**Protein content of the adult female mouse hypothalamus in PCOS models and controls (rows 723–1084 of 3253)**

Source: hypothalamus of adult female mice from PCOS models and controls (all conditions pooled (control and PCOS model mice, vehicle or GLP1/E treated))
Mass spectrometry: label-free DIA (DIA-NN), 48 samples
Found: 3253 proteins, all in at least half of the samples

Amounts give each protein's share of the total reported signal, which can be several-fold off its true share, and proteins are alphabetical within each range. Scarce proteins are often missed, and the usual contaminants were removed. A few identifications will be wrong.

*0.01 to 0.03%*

| gene | accession | protein name |
| --- | --- | --- |
| Aak1 | Q3UHJ0 | AP2-associated protein kinase 1 |
| Abhd14b | Q8VCR7 | Putative protein-lysine deacylase ABHD14B |
| Abi2 | P62484 | Abl interactor 2 |
| Abr | Q5SSL4 | Active breakpoint cluster region-related protein |
| Acsf2 | Q8VCW8 | Medium-chain acyl-CoA ligase ACSF2, mitochondrial |
| Actg2 | P63268 | Actin, gamma-enteric smooth muscle |
| Acyp1 | P56376 | Acylphosphatase-1 |
| Acyp2 | P56375 | Acylphosphatase-2 |
| Adprh | P54923 | ADP-ribosylhydrolase ARH1 |
| Adsl | P54822 | Adenylosuccinate lyase |
| Adss1 | P28650 | Adenylosuccinate synthetase isozyme 1 |
| Agfg1 | Q8K2K6 | Arf-GAP domain and FG repeat-containing protein 1 |
| Aimp1 | P31230 | Aminoacyl tRNA synthase complex-interacting multifunctional protein 1 |
| Aip | O08915 | AH receptor-interacting protein |
| Ak5 | Q920P5 | Adenylate kinase isoenzyme 5 |
| Akr1e2 | Q9DCT1 | 1,5-anhydro-D-fructose reductase |
| Aldh1a1 | P24549 | Aldehyde dehydrogenase 1A1 |
| Aldh4a1 | Q8CHT0 | Delta-1-pyrroline-5-carboxylate dehydrogenase, mitochondrial |
| Ank2 | Q8C8R3 | Ankyrin-2 |
| Anxa3 | O35639 | Annexin A3 |
| Ap1m1 | P35585 | AP-1 complex subunit mu-1 |
| Ap2a2 | P17427 | AP-2 complex subunit alpha-2 |
| Ap3b2 | Q9JME5 | AP-3 complex subunit beta-2 |
| Ap3d1 | O54774 | AP-3 complex subunit delta-1 |
| Apeh | Q8R146 | Acylamino-acid-releasing enzyme |
| Api5 | O35841 | Apoptosis inhibitor 5 |
| Appl1 | Q8K3H0 | DCC-interacting protein 13-alpha |
| Aprt | P08030 | Adenine phosphoribosyltransferase |
| Arf3/Arf1 | P61205 | ADP-ribosylation factor 3 |
| Arpc1a | Q9R0Q6 | Actin-related protein 2/3 complex subunit 1A |
| Arpin | Q9D0A3 | Arpin |
| Arpp19 | P56212 | cAMP-regulated phosphoprotein 19 |
| Asap1 | Q9QWY8 | Arf-GAP with SH3 domain, ANK repeat and PH domain-containing protein 1 |
| Aspa | Q8R3P0 | Aspartoacylase |
| Atg3 | Q9CPX6 | Ubiquitin-like-conjugating enzyme ATG3 |
| Atp5f1c | Q91VR2 | ATP synthase F(1) complex subunit gamma, mitochondrial |
| Atp5po | Q9DB20 | ATP synthase peripheral stalk subunit OSCP, mitochondrial |
| Atp6ap2 | Q9CYN9 | Renin receptor |
| Auh | Q9JLZ3 | Methylglutaconyl-CoA hydratase, mitochondrial |
| Baiap2 | Q8BKX1 | BAR/IMD domain-containing adapter protein 2 |
| Blvrb | Q923D2 | Flavin reductase (NADPH) |
| Bola2 | Q8BGS2 | BolA-like protein 2 |
| Bsn | O88737 | Protein bassoon |
| C1qbp | O35658 | Complement component 1 Q subcomponent-binding protein, mitochondrial |
| Cab39l | Q9DB16 | Calcium-binding protein 39-like |
| Canx | P35564 | Calnexin |
| Capns1 | O88456 | Calpain small subunit 1 |
| Capza1 | P47753 | F-actin-capping protein subunit alpha-1 |
| Caskin1 | Q6P9K8 | Caskin-1 |
| Ccdc92 | Q8VDN4 | Coiled-coil domain-containing protein 92 |
| Cdk5 | P49615 | Cyclin-dependent kinase 5 |
| Cdv3 | Q4VAA2 | Protein CDV3 |
| Ces1c | P23953 | Carboxylesterase 1C |
| Cfl2 | P45591 | Cofilin-2 |
| Clpp | O88696 | ATP-dependent Clp protease proteolytic subunit, mitochondrial |
| Cmbl | Q8R1G2 | Carboxymethylenebutenolidase homolog |
| Cops3 | O88543 | COP9 signalosome complex subunit 3 |
| Cops5 | O35864 | COP9 signalosome complex subunit 5 |
| Cops8 | Q8VBV7 | COP9 signalosome complex subunit 8 |
| Cpne1 | Q8C166 | Copine-1 |
| Crabp1 | P62965 | Cellular retinoic acid-binding protein 1 |
| Creld1 | Q91XD7 | Protein disulfide isomerase Creld1 |
| Crip1 | P63254 | Cysteine-rich protein 1 |
| Csnk2a1 | Q60737 | Casein kinase II subunit alpha |
| Csnk2b | P67871 | Casein kinase II subunit beta |
| Cul2 | Q9D4H8 | Cullin-2 |
| Cul3 | Q9JLV5 | Cullin-3 |
| Cul5 | Q9D5V5 | Cullin-5 |
| Cyfip1 | Q7TMB8 | Cytoplasmic FMR1-interacting protein 1 |
| Czib | Q8BHG2 | CXXC motif containing zinc binding protein |
| Dbn1 | Q9QXS6 | Drebrin |
| Dclk1 | Q9JLM8 | Serine/threonine-protein kinase DCLK1 |
| Dclk2 | Q6PGN3 | Serine/threonine-protein kinase DCLK2 |
| Dctn1 | O08788 | Dynactin subunit 1 |
| Dctn6 | Q9WUB4 | Dynactin subunit 6 |
| Ddb1 | Q3U1J4 | DNA damage-binding protein 1 |
| Ddc | O88533 | Aromatic-L-amino-acid decarboxylase |
| Ddx1 | Q91VR5 | ATP-dependent RNA helicase DDX1 |
| Ddx39b | Q9Z1N5 | Spliceosome RNA helicase Ddx39b |
| Ddx6 | P54823 | Probable ATP-dependent RNA helicase DDX6 |
| Denr | Q9CQJ6 | Density-regulated protein |
| Diras2 | Q5PR73 | GTP-binding protein Di-Ras2 |
| Dmxl2 | Q8BPN8 | DmX-like protein 2 |
| Dnaja2 | Q9QYJ0 | DnaJ homolog subfamily A member 2 |
| Dnajc5 | P60904 | DnaJ homolog subfamily C member 5 |
| Dpp3 | Q99KK7 | Dipeptidyl peptidase 3 |
| Dtd1 | Q9DD18 | D-aminoacyl-tRNA deacylase 1 |
| Dtna | Q9D2N4 | Dystrobrevin alpha |
| Dusp3 | Q9D7X3 | Dual specificity protein phosphatase 3 |
| Dync1i1 | O88485 | Cytoplasmic dynein 1 intermediate chain 1 |
| Echdc1 | Q9D9V3 | Ethylmalonyl-CoA decarboxylase |
| Ehd4 | Q9EQP2 | EH domain-containing protein 4 |
| Eif1 | P48024 | Eukaryotic translation initiation factor 1 |
| Eif3c | Q8R1B4 | Eukaryotic translation initiation factor 3 subunit C |
| Eif3f | Q9DCH4 | Eukaryotic translation initiation factor 3 subunit F |
| Eif4a1 | P60843 | Eukaryotic initiation factor 4A-I |
| Eif4b | Q8BGD9 | Eukaryotic translation initiation factor 4B |
| Eif4e | P63073 | Eukaryotic translation initiation factor 4E |
| Eif5 | P59325 | Eukaryotic translation initiation factor 5 |
| Eif5a | P63242 | Eukaryotic translation initiation factor 5A-1 |
| Eif6 | O55135 | Eukaryotic translation initiation factor 6 |
| Eipr1 | Q8K0G5 | EARP and GARP complex-interacting protein 1 |
| Elob | P62869 | Elongin-B |
| Eml2 | Q7TNG5 | Echinoderm microtubule-associated protein-like 2 |
| Endod1 | Q8C522 | Endonuclease domain-containing 1 protein |
| Eno3 | P21550 | Beta-enolase |
| Epb41l2 | O70318 | Band 4.1-like protein 2 |
| Epdr1 | Q99M71 | Mammalian ependymin-related protein 1 |
| Epn1 | Q80VP1 | Epsin-1 |
| Eps15l1 | Q60902 | Epidermal growth factor receptor substrate 15-like 1 |
| Erp44 | Q9D1Q6 | Endoplasmic reticulum resident protein 44 |
| Ethe1 | Q9DCM0 | Persulfide dioxygenase ETHE1, mitochondrial |
| Exoc4 | O35382 | Exocyst complex component 4 |
| Fahd2a | Q3TC72 | Oxaloacetate tautomerase Fahd2a, mitochondrial |
| Fam169a | Q5XG69 | Soluble lamin-associated protein of 75 kDa |
| Fbxo2 | Q80UW2 | F-box only protein 2 |
| Fgf1 | P61148 | Fibroblast growth factor 1 |
| Fhl1 | P97447 | Four and a half LIM domains protein 1 |
| Flad1 | Q8R123 | FAD synthase |
| Flna | Q8BTM8 | Filamin-A |
| Fn3krp | Q8K274 | Ketosamine-3-kinase |
| Fnbp1 | Q80TY0 | Formin-binding protein 1 |
| Fsd1 | Q7TPM6 | Fibronectin type III and SPRY domain-containing protein 1 |
| Gabarapl2 | P60521 | Gamma-aminobutyric acid receptor-associated protein-like 2 |
| Galk1 | Q9R0N0 | Galactokinase |
| Ganab | Q8BHN3 | Neutral alpha-glucosidase AB |
| Gatd1 | Q8BFQ8 | Glutamine amidotransferase-like class 1 domain-containing protein 1 |
| Get3 | O54984 | ATPase GET3 |
| Gga1 | Q8R0H9 | ADP-ribosylation factor-binding protein GGA1 |
| Gnb5 | P62881 | Guanine nucleotide-binding protein subunit beta-5 |
| Gng12 | Q9DAS9 | Guanine nucleotide-binding protein G(I)/G(S)/G(O) subunit gamma-12 |
| Gpcpd1 | Q8C0L9 | Glycerophosphocholine phosphodiesterase GPCPD1 |
| Gpm6a | P35802 | Neuronal membrane glycoprotein M6-a |
| Gps1 | Q99LD4 | COP9 signalosome complex subunit 1 |
| Gpx1 | P11352 | Glutathione peroxidase 1 |
| Gpx4 | O70325 | Phospholipid hydroperoxide glutathione peroxidase GPX4 |
| Gsk3b | Q9WV60 | Glycogen synthase kinase-3 beta |
| Gspt1 | Q8R050 | Eukaryotic peptide chain release factor GTP-binding subunit ERF3A |
| Gspt2/Gspt1 | Q149F3 | Eukaryotic peptide chain release factor GTP-binding subunit ERF3B |
| Gss | P51855 | Glutathione synthetase |
| Hadhb | Q99JY0 | Trifunctional enzyme subunit beta, mitochondrial |
| Hapln1 | Q9QUP5 | Hyaluronan and proteoglycan link protein 1 |
| Hdgfl3 | Q9JMG7 | Hepatoma-derived growth factor-related protein 3 |
| Hexb | P20060 | Beta-hexosaminidase subunit beta |
| Hmcn1 | D3YXG0 | Hemicentin-1 |
| Hnmt | Q91VF2 | Histamine N-methyltransferase |
| Hnrnpa1 | P49312 | Heterogeneous nuclear ribonucleoprotein A1 |
| Hnrnpa3 | Q8BG05 | Heterogeneous nuclear ribonucleoprotein A3 |
| Hnrnpab | Q99020 | Heterogeneous nuclear ribonucleoprotein A/B |
| Hnrnph1 | O35737 | Heterogeneous nuclear ribonucleoprotein H |
| Hnrnpu | Q8VEK3 | Heterogeneous nuclear ribonucleoprotein U |
| Hspa1l/Hspa1a | P16627 | Heat shock 70 kDa protein 1-like |
| Ipo4 | Q8VI75 | Importin-4 |
| Ipo5 | Q8BKC5 | Importin-5 |
| Irgq | Q8VIM9 | Immunity-related GTPase family Q protein |
| Isoc1 | Q91V64 | Isochorismatase domain-containing protein 1 |
| Itih3 | Q61704 | Inter-alpha-trypsin inhibitor heavy chain H3 |
| Kars1 | Q99MN1 | Lysine--tRNA ligase |
| Kif2a | P28740 | Kinesin-like protein KIF2A |
| Kpna3 | O35344 | Importin subunit alpha-4 |
| Lancl2 | Q9JJK2 | LanC-like protein 2 |
| Lin7c | O88952 | Protein lin-7 homolog C |
| Lrrc47 | Q505F5 | Leucine-rich repeat-containing protein 47 |
| Lsamp | Q8BLK3 | Limbic system-associated membrane protein |
| Lxn | P70202 | Latexin |
| Lzic | Q8K3C3 | Protein LZIC |
| Lztfl1 | Q9JHQ5 | Leucine zipper transcription factor-like protein 1 |
| Madd | Q80U28 | MAP kinase-activating death domain protein |
| Map1lc3b | Q9CQV6 | Microtubule-associated protein 1 light chain 3 beta |
| Map1s | Q8C052 | Microtubule-associated protein 1S |
| Map2k6 | P70236 | Dual specificity mitogen-activated protein kinase kinase 6 |
| Map7d1 | A2AJI0 | MAP7 domain-containing protein 1 |
| Map7d2 | A2AG50 | MAP7 domain-containing protein 2 |
| Mat2b | Q99LB6 | Methionine adenosyltransferase 2 subunit beta |
| Mcts1 | Q9DB27 | Malignant T-cell-amplified sequence 1 |
| Me1 | P06801 | NADP-dependent malic enzyme |
| Metap2 | O08663 | Methionine aminopeptidase 2 |
| Mmut | P16332 | Methylmalonyl-CoA mutase, mitochondrial |
| Mob4 | Q6PEB6 | MOB-like protein phocein |
| Mtap | Q9CQ65 | S-methyl-5'-thioadenosine phosphorylase |
| Mtcl1/Mtcl3 | Q3UHU5 | Microtubule cross-linking factor 1 |
| Mtco2 | P00405 | Cytochrome c oxidase subunit 2 |
| Myl12b | Q3THE2 | Myosin regulatory light chain 12B |
| Nagk | Q9QZ08 | N-acetyl-D-glucosamine kinase |
| Nampt | Q99KQ4 | Nicotinamide phosphoribosyltransferase |
| Nap1l5 | Q9JJF0 | Nucleosome assembly protein 1-like 5 |
| Ncan | P55066 | Neurocan core protein |
| Ncoa7 | Q6DFV7 | Nuclear receptor coactivator 7 |
| Ndrg3 | Q9QYF9 | Protein NDRG3 |
| Ndufs7 | Q9DC70 | NADH dehydrogenase [ubiquinone] iron-sulfur protein 7, mitochondrial |
| Necab2 | Q91ZP9 | N-terminal EF-hand calcium-binding protein 2 |
| Negr1 | Q80Z24 | Neuronal growth regulator 1 |
| Nherf1 | P70441 | Na(+)/H(+) exchange regulatory cofactor NHE-RF1 |
| Nmral1 | Q8K2T1 | NmrA-like family domain-containing protein 1 |
| Nmt1 | O70310 | Glycylpeptide N-tetradecanoyltransferase 1 |
| Npm1 | Q61937 | Nucleophosmin |
| Nrcam | Q810U4 | Neuronal cell adhesion molecule |
| Nrip2 | Q9JHR9 | Nuclear receptor-interacting protein 2 |
| Ntm | Q99PJ0 | Neurotrimin |
| Nudcd3 | Q8R1N4 | NudC domain-containing protein 3 |
| Nudt21 | Q9CQF3 | Cleavage and polyadenylation specificity factor subunit 5 |
| Numbl | O08919 | Numb-like protein |
| Oga | Q9EQQ9 | Protein O-GlcNAcase |
| Ogdh | Q60597 | 2-oxoglutarate dehydrogenase complex component E1 |
| Oplah | Q8K010 | 5-oxoprolinase |
| Palm | Q9Z0P4 | Paralemmin-1 |
| Pam | P97467 | Peptidyl-glycine alpha-amidating monooxygenase |
| Pcp4 | P63054 | Calmodulin regulator protein PCP4 |
| Pcyt2 | Q922E4 | Ethanolamine-phosphate cytidylyltransferase |
| Pdhx | Q8BKZ9 | Pyruvate dehydrogenase protein X component, mitochondrial |
| Pdia6 | Q922R8 | Protein disulfide-isomerase A6 |
| Pfdn1 | Q9CWM4 | Prefoldin subunit 1 |
| Phpt1 | Q9DAK9 | 14 kDa phosphohistidine phosphatase |
| Pip4k2a | O70172 | Phosphatidylinositol 5-phosphate 4-kinase type-2 alpha |
| Pithd1 | Q8BWR2 | PITH domain-containing protein 1 |
| Pkia | P63248 | cAMP-dependent protein kinase inhibitor alpha |
| Plcb1 | Q9Z1B3 | 1-phosphatidylinositol 4,5-bisphosphate phosphodiesterase beta-1 |
| Pld3 | O35405 | 5'-3' exonuclease PLD3 |
| Pmm2 | Q9Z2M7 | Phosphomannomutase 2 |
| Poldip3 | Q8BG81 | Polymerase delta-interacting protein 3 |
| Ppfia3 | P60469 | Liprin-alpha-3 |
| Ppm1g | Q61074 | Protein phosphatase 1G |
| Ppp1cc | P63087 | Serine/threonine-protein phosphatase PP1-gamma catalytic subunit |
| Ppp2r5c | Q60996 | Serine/threonine-protein phosphatase 2A 56 kDa regulatory subunit gamma isoform |
| Ppp3cb | P48453 | Serine/threonine-protein phosphatase 2B catalytic subunit beta isoform |
| Prep | Q9QUR6 | Prolyl endopeptidase |
| Prkcb | P68404 | Protein kinase C beta type |
| Prkce | P16054 | Protein kinase C epsilon type |
| Prkcg | P63318 | Protein kinase C gamma type |
| Prkcsh | O08795 | Glucosidase 2 subunit beta |
| Prxl2b | Q9DB60 | Prostamide/prostaglandin F synthase |
| Psd3 | Q2PFD7 | PH and SEC7 domain-containing protein 3 |
| Psmb5 | O55234 | Proteasome subunit beta type-5 |
| Psmc4 | P54775 | 26S proteasome regulatory subunit 6B |
| Psmc5 | P62196 | 26S proteasome regulatory subunit 8 |
| Psmc6 | P62334 | 26S proteasome regulatory subunit 10B |
| Psmd3 | P14685 | 26S proteasome non-ATPase regulatory subunit 3 |
| Psmd4 | O35226 | 26S proteasome non-ATPase regulatory subunit 4 |
| Psmd6 | Q99JI4 | 26S proteasome non-ATPase regulatory subunit 6 |
| Pspc1 | Q8R326 | Paraspeckle component 1 |
| Ptgr2 | Q8VDQ1 | Prostaglandin reductase 2 |
| Ptms | Q9D0J8 | Parathymosin |
| Pts | Q9R1Z7 | 6-pyruvoyl tetrahydrobiopterin synthase |
| Pvalb | P32848 | Parvalbumin alpha |
| Q91V76 | Q91V76 | Ester hydrolase C11orf54 homolog |
| Rab10 | P61027 | Ras-related protein Rab-10 |
| Rab5b | P61021 | Ras-related protein Rab-5B |
| Rab8b | P61028 | Ras-related protein Rab-8B |
| Rab9b | Q8BHH2 | Ras-related protein Rab-9B |
| Rabggta | Q9JHK4 | Geranylgeranyl transferase type-2 subunit alpha |
| Rabggtb | P53612 | Geranylgeranyl transferase type-2 subunit beta |
| Rack1 | P68040 | Small ribosomal subunit protein RACK1 |
| Ralbp1 | Q62172 | RalA-binding protein 1 |
| Rangap1 | P46061 | Ran GTPase-activating protein 1 |
| Rap1gap | A2ALS5 | Rap1 GTPase-activating protein 1 |
| Rbbp9 | O88851 | Serine hydrolase RBBP9 |
| Rdx | P26043 | Radixin |
| Rnmt | Q9D0L8 | mRNA cap guanine-N(7) methyltransferase |
| Rnpep | Q8VCT3 | Aminopeptidase B |
| Rock2 | P70336 | Rho-associated protein kinase 2 |
| Rogdi | Q3TDK6 | Protein rogdi homolog |
| Rpl11 | Q9CXW4 | Large ribosomal subunit protein uL5 |
| Rpl12 | P35979 | Large ribosomal subunit protein uL11 |
| Rpl22 | P67984 | Large ribosomal subunit protein eL22 |
| Rpl23 | P62830 | Large ribosomal subunit protein uL14 |
| Rpl27a | P14115 | Large ribosomal subunit protein uL15 |
| Rpl31 | P62900 | Large ribosomal subunit protein eL31 |
| Rpl34 | Q9D1R9 | Large ribosomal subunit protein eL34 |
| Rplp0 | P14869 | Large ribosomal subunit protein uL10 |
| Rps11 | P62281 | Small ribosomal subunit protein uS17 |
| Rps12 | P63323 | Small ribosomal subunit protein eS12 |
| Rps16 | P14131 | Small ribosomal subunit protein uS9 |
| Rps2 | P25444 | Small ribosomal subunit protein uS5 |
| Rps23 | P62267 | Small ribosomal subunit protein uS12 |
| Rps25 | P62852 | Small ribosomal subunit protein eS25 |
| Rps3 | P62908 | Small ribosomal subunit protein uS3 |
| Rps6 | P62754 | Small ribosomal subunit protein eS6 |
| Rps9 | Q6ZWN5 | Small ribosomal subunit protein uS4 |
| Rtcb | Q99LF4 | RNA-splicing ligase RtcB homolog |
| RTRAF | Q9CQE8 | RNA transcription, translation and transport factor protein |
| Rwdd1 | Q9CQK7 | RWD domain-containing protein 1 |
| S100a6 | P14069 | Protein S100-A6 |
| S100b | P50114 | Protein S100-B |
| Sae1 | Q9R1T2 | SUMO-activating enzyme subunit 1 |
| Sarnp | Q9D1J3 | SAP domain-containing ribonucleoprotein |
| Scamp5 | Q9JKD3 | Secretory carrier-associated membrane protein 5 |
| Sdhb | Q9CQA3 | Succinate dehydrogenase [ubiquinone] iron-sulfur subunit, mitochondrial |
| Sec13 | Q9D1M0 | Protein SEC13 homolog |
| Sephs1 | Q8BH69 | Selenide, water dikinase 1 |
| Sepsecs | Q6P6M7 | O-phosphoseryl-tRNA(Sec) selenium transferase |
| Septin2 | P42208 | Septin-2 |
| Septin4 | P28661 | Septin-4 |
| Septin9 | Q80UG5 | Septin-9 |
| Serpina1b | P22599 | Alpha-1-antitrypsin 1-2 |
| Serpina1c | Q00896 | Alpha-1-antitrypsin 1-3 |
| Serpina1d | Q00897 | Alpha-1-antitrypsin 1-4 |
| Serpina3k | P07759 | Serine protease inhibitor A3K |
| Sgtb | Q8VD33 | Small glutamine-rich tetratricopeptide repeat-containing protein beta |
| Shroom2 | A2ALU4 | Protein Shroom2 |
| Sirpa | P97797 | Tyrosine-protein phosphatase non-receptor type substrate 1 |
| Sirt2 | Q8VDQ8 | NAD-dependent protein deacetylase sirtuin-2 |
| Skp1 | Q9WTX5 | S-phase kinase-associated protein 1 |
| Slc12a5 | Q91V14 | Solute carrier family 12 member 5 |
| Slc25a4 | P48962 | ADP/ATP translocase 1 |
| Slc25a5 | P51881 | ADP/ATP translocase 2 |
| Slc32a1 | O35633 | Vesicular inhibitory amino acid transporter |
| Snap47 | Q8R570 | Synaptosomal-associated protein 47 |
| Snx1 | Q9WV80 | Sorting nexin-1 |
| Snx5 | Q9D8U8 | Sorting nexin-5 |
| Sord | Q64442 | Sorbitol dehydrogenase |
| Srr | Q9QZX7 | Serine racemase |
| Srsf3 | P84104 | Serine/arginine-rich splicing factor 3 |
| Stard10 | Q9JMD3 | START domain-containing protein 10 |
| Stk26/Stk24 | Q99JT2 | Serine/threonine-protein kinase 26 |
| Stk39 | Q9Z1W9 | STE20/SPS1-related proline-alanine-rich protein kinase |
| Strn4 | P58404 | Striatin-4 |
| Stx12 | Q9ER00 | Syntaxin-12 |
| Suclg2 | Q9Z2I8 | Succinate--CoA ligase [GDP-forming] subunit beta, mitochondrial |
| Sult4a1 | P63046 | Sulfotransferase 4A1 |
| Sumo1 | P63166 | Small ubiquitin-related modifier 1 |
| Svil | Q8K4L3 | Supervillin |
| Syncrip | Q7TMK9 | Heterogeneous nuclear ribonucleoprotein Q |
| Tagln | P37804 | Transgelin |
| Tagln2 | Q9WVA4 | Transgelin-2 |
| Thop1 | Q8C1A5 | Thimet oligopeptidase |
| Tln2 | Q71LX4 | Talin-2 |
| Tom1 | O88746 | Target of Myb1 membrane trafficking protein |
| Tomm34 | Q9CYG7 | Mitochondrial import receptor subunit TOM34 |
| Tpd52l2 | Q9CYZ2 | Tumor protein D54 |
| Tpp2 | Q64514 | Tripeptidyl-peptidase 2 |
| Tprg1l | Q9DBS2 | Tumor protein p63-regulated gene 1-like protein |
| Tpt1 | P63028 | Translationally-controlled tumor protein |
| Tsn | Q62348 | Translin |
| Tsr2 | Q8C8T8 | Pre-rRNA-processing protein TSR2 homolog |
| Ttr | P07309 | Transthyretin |
| Tusc2 | Q9WVF8 | Tumor suppressor candidate 2 |
| U2surp | Q6NV83 | U2 snRNP-associated SURP motif-containing protein |
| Uba5 | Q8VE47 | Ubiquitin-like modifier-activating enzyme 5 |
| Ube2e1/Ube2e3/Ube2e2 | P52482 | Ubiquitin-conjugating enzyme E2 E1 |
| Ube2o | Q6ZPJ3 | (E3-independent) E2 ubiquitin-conjugating enzyme UBE2O |
| Ubqln1 | Q8R317 | Ubiquilin-1 |
| Ubxn6 | Q99PL6 | UBX domain-containing protein 6 |
| Uchl5 | Q9WUP7 | Ubiquitin carboxyl-terminal hydrolase isozyme L5 |
| Ufc1 | Q9CR09 | Ubiquitin-fold modifier-conjugating enzyme 1 |
| Usp9x | P70398 | Ubiquitin carboxyl-terminal hydrolase 9X |
| Vcan | Q62059 | Versican core protein |
| Vcl | Q64727 | Vinculin |
| Vdac2 | Q60930 | Non-selective voltage-gated ion channel VDAC2 |
| Vdac3 | Q60931 | Non-selective voltage-gated ion channel VDAC3 |
| Vps25 | Q9CQ80 | Vacuolar protein-sorting-associated protein 25 |
| Vps26b | Q8C0E2 | Vacuolar protein sorting-associated protein 26B |
| Vwa5a | Q99KC8 | von Willebrand factor A domain-containing protein 5A |
| Wasf1 | Q8R5H6 | Actin-binding protein WASF1 |
| Wasf3 | Q8VHI6 | Actin-binding protein WASF3 |
| Washc4 | Q3UMB9 | WASH complex subunit 4 |
| Wdr37 | Q8CBE3 | WD repeat-containing protein 37 |
| Wdr47 | Q8CGF6 | WD repeat-containing protein 47 |
| Wdr77 | Q99J09 | Methylosome protein WDR77 |
| Wipf2 | Q6PEV3 | WAS/WASL-interacting protein family member 2 |
| Xpo1 | Q6P5F9 | Exportin-1 |
| Ykt6 | Q9CQW1 | Synaptobrevin homolog YKT6 |
| Zc2hc1a | Q8BJH1 | Zinc finger C2HC domain-containing protein 1A |